Title: Ribosome-recycling factor (frr) in Escherichia coli

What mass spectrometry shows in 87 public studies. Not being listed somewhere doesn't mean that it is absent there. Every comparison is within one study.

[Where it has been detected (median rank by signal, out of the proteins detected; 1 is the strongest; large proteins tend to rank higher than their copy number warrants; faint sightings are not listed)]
cultured cells (Escherichia coli with Escherichia phage hildybeyeler)  rank 120 of 2400 (1 study)
biofilm  rank 120 of 2100 (2 studies, 51 to 180)
cultured cells (Escherichia coli with Escherichia virus T7)  rank 150 of 2700 (1 study)
cultured cells  rank 180 of 1600 (72 studies, middle half 120 to 240)
adhered cells  rank 160 of 1000 (1 study)
cultured cells (Escherichia coli with Piromyces finnis)  rank 250 of 1600 (1 study)
cultured cells (Escherichia coli with Eggerthella lenta)  rank 270 of 1300 (1 study)
SNU-C5 cells (Homo sapiens with Escherichia coli)  rank 4000 of 9100 (1 study)

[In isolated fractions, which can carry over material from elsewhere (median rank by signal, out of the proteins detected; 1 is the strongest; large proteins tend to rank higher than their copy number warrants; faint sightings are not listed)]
cultured cells, ribosomes  rank 63 of 660 (1 study)
cultured cells, 20S particles  rank 150 of 1100 (1 study)
cultured cells, protein aggregates  rank 230 of 2400 (1 study)
cultured cells, soluble fraction  rank 230 of 2100 (1 study)
cultured cells, Tris-soluble fraction  rank 140 of 830 (1 study)
cultured cells, 50S ribosomal subunits  rank 140 of 560 (1 study)
colony biofilm, outer membrane and extracellular matrix  rank 150 of 610 (1 study)
culture medium (Escherichia phage lambda with Escherichia coli)  rank 260 of 1500 (1 study)
cultured cells, insoluble fraction  rank 310 of 2000 (2 studies, 150 to 470)
cultured cells, cell surface  rank 200 of 700 (1 study)
cultured cells, 30S ribosomal particles  rank 250 of 1000 (1 study)
cultured cells, OOPS interphase  rank 270 of 1100 (1 study)

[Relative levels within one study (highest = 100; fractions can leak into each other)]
fractions of cultured cells: membrane vesicles, gradient fraction 11 100, membrane vesicles, gradient fraction 10 62, membrane vesicles 58, membrane vesicles, gradient fraction 8 52, down to membrane vesicles, gradient fraction 3 23
fractions of cultured cells: Tris-soluble fraction 100

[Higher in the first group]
20S particles from sucrose gradients of Escherichia coli K-12 cells vs 30S ribosomal particles from sucrose gradients of Escherichia coli K-12 cells | 20S particles vs 30S particles, both in rneΔMTS strain | 3x (n=3)
Escherichia coli K-12 DH5α cells grown in M9LB medium | exponential phase vs lag phase | 1.3x (n=3)
human SNU-C5 colorectal cancer cells | EPEC-1 infection (2 h) vs uninfected | 58x (n=2)
human SNU-C5 colorectal cancer cells | EPEC-2 infection (2 h) vs uninfected | 47x (n=2)
human SNU-C5 colorectal cancer cells | EPEC-1 TirAA infection (2 h) vs uninfected | 69x (n=2)

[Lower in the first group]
Escherichia coli W3110 Δrha cells carrying a rhamnose-inducible expression vector, grown in LB | periplasmic hGH production (DsbA signal peptide) vs empty vector | quantified only in empty vector (n=3)
Escherichia coli W3110 Δrha cells carrying a rhamnose-inducible expression vector, grown in LB | periplasmic hGH production (OmpA signal peptide) vs empty vector | 3.9x (n=3)
Escherichia coli W3110 Δrha cells carrying a rhamnose-inducible expression vector, grown in LB | periplasmic hGH production (PhoA signal peptide) vs empty vector | 4.8x (n=3)
Escherichia coli K-12 MG1655 cultures | lon E240K suppressor vs rnpA49 parent, both at 40 C | 1.3x (n=2)
Escherichia coli K-12 MG1655 cultures | 5x rnpA49 amplification vs rnpA49 parent, both at 40 C | 1.6x (n=2)
engineered formatotrophic Escherichia coli K4 strains carrying the mevalonate pathway plasmid | evolved K4Me1 vs K4e parental strain, during mevalonate production | 1.9x (n=4)
engineered formatotrophic Escherichia coli K4 strains carrying the mevalonate pathway plasmid | evolved K4Me2 vs K4e parental strain, during mevalonate production | 2.3x (n=4)

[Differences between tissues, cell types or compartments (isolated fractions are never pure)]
Escherichia coli K-12 MG1655 cells grown in LB to early stationary phase | Tris/Triton X-100-soluble fraction vs Tris-soluble fraction | quantified only in Tris-soluble (n=3)
Escherichia coli cultured cells | outer membrane vesicles vs parent whole bacteria | 15x lower (n=3)